# Nmd3 – 60S ribosomal export protein NMD3 in Drosophila melanogaster

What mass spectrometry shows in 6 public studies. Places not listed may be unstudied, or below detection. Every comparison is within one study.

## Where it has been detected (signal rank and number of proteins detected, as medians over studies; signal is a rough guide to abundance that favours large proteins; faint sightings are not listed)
S2R+ cells — no. 1500 of 4200 (1 study)
prepupa — no. 4300 of 6900 (1 study)

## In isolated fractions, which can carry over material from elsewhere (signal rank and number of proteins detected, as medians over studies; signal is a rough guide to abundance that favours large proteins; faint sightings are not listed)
L2-4 cells, cytoplasm — no. 610 of 3300 (1 study)
L2-4 cells, soluble nuclear extract — no. 750 of 3800 (1 study)
S2 cells, lipid droplets — no. 880 of 4100 (1 study)
L2-4 cells, chromatin — no. 820 of 3400 (1 study)
L2-4 cells, membranes — no. 910 of 3900 (1 study)

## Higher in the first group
wing imaginal discs of third-instar larvae of Drosophila melanogaster; RpS3 heterozygous mutant vs wild type: 2.1-fold (n=3)

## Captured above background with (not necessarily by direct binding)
NeutrAvidin pull-downs of biotinylated proteins from fat body of Drosophila melanogaster larvae 0 h after wing imaginal disc ablation; cytosolic V5-TurboID vs lacZ without TurboID: 2.6-fold (n=3)